Chlorocebus sabaeus TRMT1L (tRNA methyltransferase 1 like) [A0A0D9RKB5]

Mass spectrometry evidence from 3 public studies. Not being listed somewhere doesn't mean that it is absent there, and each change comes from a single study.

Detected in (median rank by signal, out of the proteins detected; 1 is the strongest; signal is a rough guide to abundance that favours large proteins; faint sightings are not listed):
- Vero E6 cells (Chlorocebus sabaeus with Severe acute respiratory syndrome coronavirus 2) — rank 2900 of 5300 (2 studies, 2600 to 3100)
- Vero E6 cells — rank 3200 of 6100 (1 study)
- COS-7 cells — rank 4100 of 7900 (1 study)